**Labeo rohita ROHU_012175 – Clathrin heavy chain**

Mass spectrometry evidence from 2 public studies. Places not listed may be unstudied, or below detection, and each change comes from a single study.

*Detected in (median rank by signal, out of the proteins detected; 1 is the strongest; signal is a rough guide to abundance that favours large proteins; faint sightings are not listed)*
• intestine [#25 of 2000 (1 study)]
• kidney [#17 of 820 (1 study)]
• kidney (Labeo rohita with Edwardsiella tarda) [#21 of 660 (1 study)]